# Trypanosoma cruzi Present in the outer mitochondrial membrane proteome 24 (C4B63_23g217) [A0A2V2VIT8]

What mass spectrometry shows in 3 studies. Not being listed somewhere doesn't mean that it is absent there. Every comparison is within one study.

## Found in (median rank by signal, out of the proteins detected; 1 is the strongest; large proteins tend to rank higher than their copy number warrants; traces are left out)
cultured cells; rank 280 of 3200 (1 study)
cultured cells (Trypanosoma cruzi with Rattus norvegicus); rank 320 of 3100 (1 study)
trypomastigotes; rank 1300 of 2300 (1 study)

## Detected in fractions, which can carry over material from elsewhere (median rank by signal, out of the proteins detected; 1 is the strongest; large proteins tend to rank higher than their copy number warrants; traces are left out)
cultured cells, soluble fraction; rank 140 of 2000 (1 study)

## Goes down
Trypanosoma cruzi Sylvio X10 metacyclic trypomastigotes purified from culture vs Trypanosoma cruzi Sylvio X10 epimastigotes from axenic culture; metacyclic trypomastigotes vs epimastigotes: 1.9× (n=4)
Trypanosoma cruzi Sylvio X10 cell culture-derived trypomastigotes from infected H9-C2 cardiomyocyte cultures vs Trypanosoma cruzi Sylvio X10 epimastigotes from axenic culture; cell-derived trypomastigotes vs epimastigotes: 1.5× (n=4)